**Azathioprine exposure in wild-type Veillonella parvula cultures: spent-medium metabolites (HILIC negative mode)**

Wild-type Veillonella parvula SKV38, a gut anaerobe linked to intestinal inflammation, was grown in rich SK medium with or without 20 µM azathioprine, and the spent medium was profiled. Azathioprine is a thiopurine prodrug used in inflammatory bowel disease. It breaks down, largely without enzymes, to 6-mercaptopurine, a purine analogue that host and microbial purine enzymes can process further.

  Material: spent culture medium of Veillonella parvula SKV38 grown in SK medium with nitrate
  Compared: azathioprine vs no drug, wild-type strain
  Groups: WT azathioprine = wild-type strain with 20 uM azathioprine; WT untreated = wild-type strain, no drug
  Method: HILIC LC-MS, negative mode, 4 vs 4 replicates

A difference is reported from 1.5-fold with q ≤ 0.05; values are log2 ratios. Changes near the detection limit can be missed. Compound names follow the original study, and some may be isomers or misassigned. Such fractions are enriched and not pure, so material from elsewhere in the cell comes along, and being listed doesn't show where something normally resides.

Of 86 compounds compared, 2 were higher and none lower in “WT azathioprine” than in “WT untreated”.

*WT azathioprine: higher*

| Name | Log2 fold change | Replicates agreeing | q |
| --- | --- | --- | --- |
| 6-Mercaptopurine | +7.0 | 4/4 | 0.004 |

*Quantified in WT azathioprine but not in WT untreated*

| Name | Replicates detected |
| --- | --- |
| Guanine | 4/4 |

The breakdown product 6-mercaptopurine dominates the change, as expected from azathioprine's conversion to 6-mercaptopurine. Guanine, a natural purine base related to 6-mercaptopurine, was detected only in the drug-exposed cultures.